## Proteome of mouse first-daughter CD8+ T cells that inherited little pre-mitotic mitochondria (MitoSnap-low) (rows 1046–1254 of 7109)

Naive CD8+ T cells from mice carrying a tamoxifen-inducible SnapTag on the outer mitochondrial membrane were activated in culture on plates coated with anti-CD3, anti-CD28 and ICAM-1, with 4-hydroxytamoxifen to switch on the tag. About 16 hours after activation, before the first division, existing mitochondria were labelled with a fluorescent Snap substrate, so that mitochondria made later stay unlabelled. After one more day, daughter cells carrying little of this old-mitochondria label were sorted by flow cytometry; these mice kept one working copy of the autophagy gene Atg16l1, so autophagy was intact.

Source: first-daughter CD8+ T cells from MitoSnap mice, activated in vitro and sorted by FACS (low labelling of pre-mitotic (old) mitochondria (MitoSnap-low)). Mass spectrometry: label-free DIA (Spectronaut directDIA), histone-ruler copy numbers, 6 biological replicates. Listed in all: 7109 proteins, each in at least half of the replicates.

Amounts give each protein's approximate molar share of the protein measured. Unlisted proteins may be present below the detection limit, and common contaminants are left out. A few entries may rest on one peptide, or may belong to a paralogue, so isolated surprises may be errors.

rank	gene	protein name	amount (ppm)
1046	Sec13	Protein SEC13 homolog	83
1047	H3-5/H3-3a	Histone H3.3C	83
1048	Pno1	RNA-binding protein PNO1	83
1049	Vps25	Vacuolar protein-sorting-associated protein 25	83
1050	Itgb2	Integrin beta-2	82
1051	Bcas2	Pre-mRNA-splicing factor SPF27	82
1052	Fmnl1	Formin-like protein 1	82
1053	Ctps1	CTP synthase 1	82
1054	Srp54	Signal recognition particle subunit SRP54	82
1055	Pitpnb	Phosphatidylinositol transfer protein beta isoform	82
1056	Pafah1b2	Platelet-activating factor acetylhydrolase IB subunit alpha2	82
1057	Tubb1	Tubulin beta-1 chain	82
1058	Sugp1	SURP and G-patch domain-containing protein 1	81
1059	Arl8a	ADP-ribosylation factor-like protein 8A	81
1060	Srrt	Serrate RNA effector molecule homolog	81
1061	Spcs3	Signal peptidase complex subunit 3	80
1062	Cstf2	Cleavage stimulation factor subunit 2	80
1063	Smarca5	SWI/SNF-related matrix-associated actin-dependent regulator of chromatin subfamily A member 5	80
1064	Hdac1	Histone deacetylase 1	80
1065	Rnaseh2c	Ribonuclease H2 subunit C	80
1066	Anxa7	Annexin A7	80
1067	Suclg1	Succinate--CoA ligase [ADP/GDP-forming] subunit alpha, mitochondrial	80
1068	Elmo1	Engulfment and cell motility protein 1	80
1069	Ppp5c	Serine/threonine-protein phosphatase 5	80
1070	Cstb	Cystatin-B	80
1071	Psmd9	26S proteasome non-ATPase regulatory subunit 9	80
1072	Mri1	Methylthioribose-1-phosphate isomerase	80
1073	Lsm3	U6 snRNA-associated Sm-like protein LSm3	80
1074	Idh2	Isocitrate dehydrogenase [NADP], mitochondrial	80
1075	Snrpc	U1 small nuclear ribonucleoprotein C	80
1076	Lrpprc	Leucine-rich PPR motif-containing protein, mitochondrial	79
1077	Ogdh	2-oxoglutarate dehydrogenase complex component E1	79
1078	Vapb	Vesicle-associated membrane protein-associated protein B	79
1079	Lonp1	Lon protease homolog, mitochondrial	79
1080	Irgm1	Immunity-related GTPase family M protein 1	79
1081	Aldh18a1	Delta-1-pyrroline-5-carboxylate synthase	79
1082	Cpsf6	Cleavage and polyadenylation specificity factor subunit 6	79
1083	Rab5c	Ras-related protein Rab-5C	79
1084	Rab18	Ras-related protein Rab-18	79
1085	Bcat1	Branched-chain-amino-acid aminotransferase, cytosolic	79
1086	S100a10	Protein S100-A10	78
1087	Ilf3	Interleukin enhancer-binding factor 3	78
1088	Clta	Clathrin light chain A	78
1089	Eny2	Transcription and mRNA export factor ENY2	78
1090	Arf5	ADP-ribosylation factor 5	78
1091	Fam162a	Protein FAM162A	78
1092	Dctn2	Dynactin subunit 2	78
1093	Tmc5	Transmembrane channel-like protein 5	78
1094	Pfkl	ATP-dependent 6-phosphofructokinase, liver type	78
1095	Luc7l	Putative RNA-binding protein Luc7-like 1	78
1096	Rer1	Protein RER1	78
1097	Dpm1	Dolichol-phosphate mannosyltransferase subunit 1	77
1098	Rpf2	Ribosome production factor 2 homolog	77
1099	Tpp2	Tripeptidyl-peptidase 2	77
1100	Calu	Calumenin	77
1101	Ppie	Peptidyl-prolyl cis-trans isomerase E	77
1102	Lck	Proto-oncogene tyrosine-protein kinase LCK	77
1103	Rbx1	E3 ubiquitin-protein ligase RBX1	77
1104	Atp2a2	Sarcoplasmic/endoplasmic reticulum calcium ATPase 2	77
1105	Ptpa	Serine/threonine-protein phosphatase 2A activator	77
1106	Me2	NAD-dependent malic enzyme, mitochondrial	77
1107	Thop1	Thimet oligopeptidase	77
1108	Mt2	Metallothionein-2	76
1109	Tap2	Antigen peptide transporter 2	76
1110	Ubl4a	Ubiquitin-like protein 4A	76
1111	Srp9	Signal recognition particle 9 kDa protein	76
1112	Sting1	Stimulator of interferon genes protein	76
1113	Copz1	Coatomer subunit zeta-1	75
1114	Nucb1	Nucleobindin-1	75
1115	Luc7l2	Putative RNA-binding protein Luc7-like 2	75
1116	Atp6v1a	V-type proton ATPase catalytic subunit A	75
1117	Ccdc124	Coiled-coil domain-containing protein 124	75
1118	Atxn2l	Ataxin-2-like protein	75
1119	Pqbp1	Polyglutamine-binding protein 1	75
1120	Smc2	Structural maintenance of chromosomes protein 2	75
1121	Bdh1	D-beta-hydroxybutyrate dehydrogenase, mitochondrial	75
1122	Grwd1	Glutamate-rich WD repeat-containing protein 1	75
1123	Hdlbp	Vigilin	74
1124	Psip1	PC4 and SFRS1-interacting protein	74
1125	Gnpda1	Glucosamine-6-phosphate deaminase 1	74
1126	Bysl	Bystin	74
1127	Memo1	Protein MEMO1	74
1128	Trnt1	CCA tRNA nucleotidyltransferase 1, mitochondrial	74
1129	Chtop	Chromatin target of PRMT1 protein	74
1130	Mtrex	Exosome RNA helicase MTR4	73
1131	Gtf2i	General transcription factor II-I	73
1132	Hmgb3	High mobility group protein B3	73
1133	Poldip3	Polymerase delta-interacting protein 3	73
1134	Mki67	Proliferation marker protein Ki-67	73
1135	Polr2c	DNA-directed RNA polymerase II subunit RPB3	73
1136	Runx3	Runt-related transcription factor 3	73
1137	Gps1	COP9 signalosome complex subunit 1	73
1138	Arl1	ADP-ribosylation factor-like protein 1	73
1139	Acin1	Apoptotic chromatin condensation inducer in the nucleus	73
1140	Tbl3	Transducin beta-like protein 3	72
1141	Emd	Emerin	72
1142	Spag7	Sperm-associated antigen 7	72
1143	Lrrc40	Leucine-rich repeat-containing protein 40	72
1144	Sfxn1	Sideroflexin-1	72
1145	Cdc5l	Cell division cycle 5-like protein	72
1146	Pin4	Peptidyl-prolyl cis-trans isomerase NIMA-interacting 4	72
1147	Nsf	Vesicle-fusing ATPase	72
1148	Ensa	Alpha-endosulfine	72
1149	Ddx46	Probable ATP-dependent RNA helicase DDX46	72
1150	Nxf1	Nuclear RNA export factor 1	71
1151	Pum3	Pumilio homolog 3	71
1152	Adprh	ADP-ribosylhydrolase ARH1	71
1153	Atp5mk	ATP synthase F(0) complex subunit k, mitochondrial	71
1154	Parp1	Poly [ADP-ribose] polymerase 1	71
1155	Lztfl1	Leucine zipper transcription factor-like protein 1	71
1156	Snx12	Sorting nexin-12	71
1157	Denr	Density-regulated protein	71
1158	Ide	Insulin-degrading enzyme	70
1159	Ngdn	Neuroguidin	70
1160	Cyc1	Cytochrome c1, heme protein, mitochondrial	70
1161	Cd48	CD48 antigen	70
1162	Lrrc47	Leucine-rich repeat-containing protein 47	70
1163	Fkbp5	Peptidyl-prolyl cis-trans isomerase FKBP5	69
1164	Mob1b	MOB kinase activator 1B	69
1165	Chchd2	Coiled-coil-helix-coiled-coil-helix domain-containing protein 2	69
1166	Metap1	Methionine aminopeptidase 1	69
1167	Utp15	U3 small nucleolar RNA-associated protein 15 homolog	69
1168	Rbpj	Recombining binding protein suppressor of hairless	69
1169	Exosc10	Exosome complex component 10	69
1170	Gpx4	Phospholipid hydroperoxide glutathione peroxidase GPX4	69
1171	Pak1ip1	p21-activated protein kinase-interacting protein 1	69
1172	Ndufb10	NADH dehydrogenase [ubiquinone] 1 beta subcomplex subunit 10	69
1173	Dnajb11	DnaJ homolog subfamily B member 11	69
1174	Smchd1	Structural maintenance of chromosomes flexible hinge domain-containing protein 1	69
1175	Hmgcs1	Hydroxymethylglutaryl-CoA synthase, cytoplasmic	69
1176	Ndufa8	NADH dehydrogenase [ubiquinone] 1 alpha subcomplex subunit 8	69
1177	Ftsj3	pre-rRNA 2'-O-ribose RNA methyltransferase FTSJ3	68
1178	Sgta	Small glutamine-rich tetratricopeptide repeat-containing protein alpha	68
1179	Lrrfip1	Leucine-rich repeat flightless-interacting protein 1	68
1180	Rrm2	Ribonucleoside-diphosphate reductase subunit M2	68
1181	Smc3	Structural maintenance of chromosomes protein 3	68
1182	Tbcb	Tubulin-folding cofactor B	68
1183	Mlec	Malectin	68
1184	Itgal	Integrin alpha-L	68
1185	Dad1	Dolichyl-diphosphooligosaccharide--protein glycosyltransferase subunit DAD1	68
1186	Exosc2	Exosome complex component RRP4	67
1187	Copg1	Coatomer subunit gamma-1	67
1188	G3bp2	Ras GTPase-activating protein-binding protein 2	67
1189	Pura	Transcriptional activator protein Pur-alpha	67
1190	Cops2	COP9 signalosome complex subunit 2	67
1191	Mycbp	c-Myc-binding protein	67
1192	Gspt1	Eukaryotic peptide chain release factor GTP-binding subunit ERF3A	67
1193	Zpr1	Zinc finger protein ZPR1	67
1194	Map4	Microtubule-associated protein 4	67
1195	Timm50	Mitochondrial import inner membrane translocase subunit TIM50	67
1196	Ykt6	Synaptobrevin homolog YKT6	67
1197	Ap2m1	AP-2 complex subunit mu	67
1198	Gimap9	GTPase IMAP family member 9	66
1199	Aip	AH receptor-interacting protein	66
1200	Ppp1cb	Serine/threonine-protein phosphatase PP1-beta catalytic subunit	66
1201	Cdk6	Cyclin-dependent kinase 6	66
1202	Nup62	Nuclear pore glycoprotein p62	66
1203	Utp14a	U3 small nucleolar RNA-associated protein 14 homolog A	66
1204	Hnrnpll	Heterogeneous nuclear ribonucleoprotein L-like	66
1205	Cox7a2	Cytochrome c oxidase subunit 7A2, mitochondrial	66
1206	Mrpl40	Large ribosomal subunit protein mL40	66
1207	Lum	Lumican	66
1208	Ehd3	EH domain-containing protein 3	65
1209	Snx5	Sorting nexin-5	65
1210	Nup50	Nuclear pore complex protein Nup50	65
1211	Cdc73	Parafibromin	65
1212	Gsr	Glutathione reductase, mitochondrial	65
1213	Acsl4	Long-chain-fatty-acid--CoA ligase 4	65
1214	Exosc6	Exosome complex component MTR3	65
1215	Pdcd4	Programmed cell death protein 4	65
1216	Nmt1	Glycylpeptide N-tetradecanoyltransferase 1	65
1217	Wdr82	WD repeat-containing protein 82	64
1218	Cyria	CYFIP-related Rac1 interactor A	64
1219	Frg1	Protein FRG1	64
1220	Uqcrq	Cytochrome b-c1 complex subunit 8	64
1221	Atp6v1b2	V-type proton ATPase subunit B, brain isoform	64
1222	Suclg2	Succinate--CoA ligase [GDP-forming] subunit beta, mitochondrial	64
1223	Pycr2	Pyrroline-5-carboxylate reductase 2	64
1224	Hdhd5	Haloacid dehalogenase-like hydrolase domain-containing 5	64
1225	Srp68	Signal recognition particle subunit SRP68	64
1226	Slc25a11	Mitochondrial 2-oxoglutarate/malate carrier protein	64
1227	Pgp	Glycerol-3-phosphate phosphatase	64
1228	Pcmt1	Protein-L-isoaspartate(D-aspartate) O-methyltransferase	64
1229	Dimt1	Dimethyladenosine transferase	64
1230	Fis1	Mitochondrial fission 1 protein	64
1231	Psmd5	26S proteasome non-ATPase regulatory subunit 5	63
1232	Rrs1	Ribosome biogenesis regulatory protein homolog	63
1233	Comt	Catechol O-methyltransferase	63
1234	Rexo2	Oligoribonuclease, mitochondrial	63
1235	Ndufa9	NADH dehydrogenase [ubiquinone] 1 alpha subcomplex subunit 9, mitochondrial	63
1236	Uhrf1	E3 ubiquitin-protein ligase UHRF1	63
1237	Cisd2	CDGSH iron-sulfur domain-containing protein 2	63
1238	Capn1	Calpain-1 catalytic subunit	63
1239	Sf3b5	Splicing factor 3B subunit 5	62
1240	Mtdh	Protein LYRIC	62
1241	Mydgf	Myeloid-derived growth factor	62
1242	Xrn2	5'-3' exoribonuclease 2	62
1243	Hpf1	Histone PARylation factor 1	62
1244	Tmed9	Transmembrane emp24 domain-containing protein 9	62
1245	Dynlrb1	Dynein light chain roadblock-type 1	62
1246	Gbp2	Guanylate-binding protein 2	62
1247	Vps4b	Vacuolar protein sorting-associated protein 4B	61
1248	Pfdn5	Prefoldin subunit 5	61
1249	Lsm7	U6 snRNA-associated Sm-like protein LSm7	61
1250	Hadh	Hydroxyacyl-coenzyme A dehydrogenase, mitochondrial	61
1251	Prpsap2	Phosphoribosyl pyrophosphate synthase-associated protein 2	61
1252	Ndufv2	NADH dehydrogenase [ubiquinone] flavoprotein 2, mitochondrial	61
1253	Atp6v1e1	V-type proton ATPase subunit E 1	61
1254	Cops5	COP9 signalosome complex subunit 5	61